## Proteins captured by photo-crosslinkable Hsp90 variants in baker's yeast versus an untagged strain

Hsp90 is an essential chaperone that binds many client proteins, often briefly. Here His-tagged Hsp90 carried the UV-activatable amino acid p-benzoylphenylalanine (Bpa) at one of five positions. UV light lets Bpa covalently trap nearby proteins, which helps capture transient partners. After crosslinking in cells, the bait was purified on cobalt resin, and an untagged W303 strain processed the same way served as background.

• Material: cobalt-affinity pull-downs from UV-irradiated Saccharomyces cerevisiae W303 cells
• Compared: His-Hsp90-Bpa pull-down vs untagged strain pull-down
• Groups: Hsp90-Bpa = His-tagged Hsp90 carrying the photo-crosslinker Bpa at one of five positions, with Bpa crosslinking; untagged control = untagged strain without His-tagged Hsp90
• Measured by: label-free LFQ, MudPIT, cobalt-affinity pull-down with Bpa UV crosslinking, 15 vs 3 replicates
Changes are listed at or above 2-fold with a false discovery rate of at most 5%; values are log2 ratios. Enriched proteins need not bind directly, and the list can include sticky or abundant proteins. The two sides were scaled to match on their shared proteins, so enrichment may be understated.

Of 1266 proteins tested, 98 were enriched.

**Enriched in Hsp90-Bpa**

| gene name | name | log2 ratio | q |
| --- | --- | --- | --- |
| HSC82 | ATP-dependent molecular chaperone HSC82 | +5.9 | 0.02 |
| RIX1 | Pre-rRNA-processing protein RIX1 | +4.0 | 0.02 |
| RFC1 | Replication factor C subunit 1 | +3.5 | 0.03 |
| RTN2 | Reticulon-like protein 2 | +3.4 | 0.04 |
| SSA1 | Heat shock protein SSA1 | +3.4 | 0.03 |
| HSP78 | Heat shock protein 78, mitochondrial | +3.3 | 0.009 |
| SIS1 | Protein SIS1 | +2.8 | 0.009 |
| NPR1 | Nitrogen permease reactivator protein | +2.8 | 0.02 |
| RFC3 | Replication factor C subunit 3 | +2.7 | 0.03 |
| CAR1 | Arginase | +2.6 | 0.01 |
| NTF2 | Nuclear transport factor 2 | +2.5 | 0.02 |
| TY1B-MR1 | Transposon Ty1-MR1 Gag-Pol polyprotein | +2.4 | 0.03 |
| PRB1 | Cerevisin | +2.3 | 0.02 |
| COQ9 | Ubiquinone biosynthesis protein COQ9, mitochondrial | +2.2 | 0.02 |
| IDH1 | Isocitrate dehydrogenase [NAD] subunit 1, mitochondrial | +2.2 | 0.03 |
| VTC4 | Vacuolar transporter chaperone complex subunit 4 | +2.1 | 0.04 |
| TSA1 | Peroxiredoxin TSA1 | +2.1 | 0.05 |
| YDJ1 | Mitochondrial protein import protein MAS5 | +2.0 | 0.01 |
| CEX1 | Cytoplasmic export protein 1 | +2.0 | 0.03 |
| CAT5 | 5-demethoxyubiquinone hydroxylase, mitochondrial | +2.0 | 0.02 |
| CBR1 | NADH-cytochrome b5 reductase 1 | +1.9 | 0.02 |
| TGL1 | Sterol esterase TGL1 | +1.9 | 0.02 |
| AIM39 | Altered inheritance of mitochondria protein 39, mitochondrial | +1.8 | 0.03 |
| ENO1 | Enolase 1 | +1.8 | 0.02 |
| PRS3 | Ribose-phosphate pyrophosphokinase 3 | +1.8 | 0.03 |
| AIM32 | Altered inheritance of mitochondria protein 32 | +1.7 | 0.03 |
| MET3 | Sulfate adenylyltransferase | +1.7 | 0.04 |
| MGR1 | Mitochondrial inner membrane i-AAA protease supercomplex subunit MGR1 | +1.7 | 0.04 |
| MDJ1 | DnaJ homolog 1, mitochondrial | +1.7 | 0.02 |
| TPT1 | tRNA 2'-phosphotransferase | +1.6 | 0.04 |
| DBP3 | ATP-dependent RNA helicase DBP3 | +1.6 | 0.03 |
| LSM7 | LSM complex subunit LSM7 | +1.6 | 0.02 |
| TCB2 | Tricalbin-2 | +1.6 | 0.03 |
| CCT6 | T-complex protein 1 subunit zeta | +1.6 | 0.03 |
| PAA1 | Polyamine N-acetyltransferase 1 | +1.5 | 0.03 |
| ATP3 | ATP synthase subunit gamma, mitochondrial | +1.5 | 0.05 |
| VAC8 | Vacuolar protein 8 | +1.5 | 0.03 |
| TPS1 | Alpha,alpha-trehalose-phosphate synthase [UDP-forming] 56 kDa subunit | +1.5 | 0.02 |
| SEC61 | Protein transport protein SEC61 | +1.4 | 0.02 |
| STE13 | Dipeptidyl aminopeptidase A | +1.3 | 0.02 |
| KAP104 | Importin subunit beta-2 | +1.3 | 0.03 |
| SAC1 | Phosphatidylinositol-3-phosphatase SAC1 | +1.2 | 0.03 |
| IMP3 | U3 small nucleolar ribonucleoprotein protein IMP3 | +1.2 | 0.04 |
| SNX3 | Sorting nexin-3 | +1.2 | 0.02 |
| ENT5 | Epsin-5 | +1.2 | 0.04 |
| KTR3 | Probable mannosyltransferase KTR3 | +1.2 | 0.02 |
| MGR3 | Mitochondrial inner membrane i-AAA protease supercomplex subunit MGR3 | +1.1 | 0.03 |

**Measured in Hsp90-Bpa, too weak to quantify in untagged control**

| gene | description | replicates detected |
| --- | --- | --- |
| STI1 | Heat shock protein STI1 | 15/15 |
| YCL042W | Putative uncharacterized protein YCL042W | 15/15 |
| CPR6 | Peptidyl-prolyl cis-trans isomerase CPR6 | 15/15 |
| PHO84 | Inorganic phosphate transporter PHO84 | 15/15 |
| IPI3 | Pre-rRNA-processing protein IPI3 | 15/15 |
| CDC37 | Hsp90 co-chaperone Cdc37 | 15/15 |
| SSA3 | Heat shock protein SSA3 | 15/15 |
| ARA1 | D-arabinose dehydrogenase [NAD(P)+] heavy chain | 12/15 |
| NBR9 | Endonuclease NBR9 | 13/15 |
| SSE1 | Heat shock protein homolog SSE1 | 15/15 |
| PPT1 | Serine/threonine-protein phosphatase T | 15/15 |
| UBP1 | Ubiquitin carboxyl-terminal hydrolase 1 | 13/15 |
| ALD3 | Aldehyde dehydrogenase [NAD(P)+] 2 | 15/15 |
| GID7 | GID complex subunit 7 | 15/15 |
| COX4 | Cytochrome c oxidase subunit 4, mitochondrial | 15/15 |
| YML131W | Uncharacterized membrane protein YML131W | 15/15 |
| COX15 | Heme A synthase COX15 | 15/15 |
| PIC2 | Mitochondrial phosphate carrier protein 2 | 14/15 |
| RTS3 | Protein phosphatase type 2A regulatory subunit RTS3 | 15/15 |
| RBL2 | Tubulin-specific chaperone A | 14/15 |
| SRP101 | Signal recognition particle receptor subunit alpha homolog | 15/15 |
| BAG7 | Rho-GTPase-activating protein BAG7 | 15/15 |
| DLD1 | D-lactate dehydrogenase [cytochrome] 1, mitochondrial | 15/15 |
| MAK11 | Protein MAK11 | 15/15 |
| PHO90 | Low-affinity phosphate transporter PHO90 | 15/15 |
| SOL2 | 6-phosphogluconolactonase-like protein 2 | 15/15 |
| ATG9 | Autophagy-related protein 9 | 14/15 |
| SHY1 | Cytochrome oxidase assembly protein SHY1 | 14/15 |
| DDP1 | Diphosphoinositol polyphosphate phosphohydrolase DDP1 | 14/15 |
| MSC6 | Meiotic sister-chromatid recombination protein 6, mitochondrial | 12/15 |
| TIF4632 | Eukaryotic initiation factor 4F subunit p130 | 13/15 |
| RCF1 | Respiratory supercomplex factor 1, mitochondrial | 13/15 |
| RGD1 | RHO GTPase-activating protein RGD1 | 12/15 |
| MCX1 | ATP-dependent clpX-like chaperone, mitochondrial | 15/15 |
| ZPR1 | Zinc finger chaperone ZPR1 | 12/15 |
| RPA34 | DNA-directed RNA polymerase I subunit RPA34 | 13/15 |
| QCR10 | Cytochrome b-c1 complex subunit 10, mitochondrial | 13/15 |
| AEP1 | ATPase expression protein 1, mitochondrial | 15/15 |
| YLR108C | BTB/POZ domain-containing protein YLR108C | 14/15 |
| LIA1 | Deoxyhypusine hydroxylase | 12/15 |
| BDH2 | Probable diacetyl reductase [(R)-acetoin forming] 2 | 15/15 |
| TIM21 | Mitochondrial import inner membrane translocase subunit TIM21 | 14/15 |
| LCB4 | Sphingoid long chain base kinase 4 | 14/15 |
| OPI3 | Phosphatidyl-N-methylethanolamine N-methyltransferase | 14/15 |
| PKP1 | [Pyruvate dehydrogenase (acetyl-transferring)] kinase 1, mitochondrial | 14/15 |
| YTA12 | Mitochondrial inner membrane m-AAA protease component YTA12 | 13/15 |
| YMR099C | Glucose-6-phosphate 1-epimerase | 15/15 |
| ODC1 | Mitochondrial 2-oxodicarboxylate carrier 1 | 12/15 |
| MRPL6 | Large ribosomal subunit protein uL6m | 15/15 |
| HFD1 | Fatty aldehyde dehydrogenase HFD1 | 15/15 |
| RSN1 | Uncharacterized protein RSN1 | 12/15 |

The classic Hsp90 co-chaperones CDC37, STI1, CPR6 and the phosphatase PPT1 were detected only with the bait. The Hsp70-family chaperones SSA1, SSA3 and SSE1 and the Hsp40s YDJ1 and SIS1 were also detected only with the bait or enriched with it. The different Bpa positions are pooled here, so any differences between sites are averaged, and stable partners cannot be told apart from crosslinked transient ones.